**Chlorocebus sabaeus UBR-type domain-containing protein (UBR7) [A0A0D9RFM9]**

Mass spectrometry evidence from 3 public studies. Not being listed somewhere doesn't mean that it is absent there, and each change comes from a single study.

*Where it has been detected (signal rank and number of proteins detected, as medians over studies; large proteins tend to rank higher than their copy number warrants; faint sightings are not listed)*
• Vero E6 cells (Chlorocebus sabaeus with Severe acute respiratory syndrome coronavirus 2) — rank 2100 of 5200 (2 studies, 1300 to 3000)
• Vero E6 cells — rank 2100 of 5100 (2 studies, 1400 to 2800)
• COS-7 cells — rank 5100 of 7900 (1 study)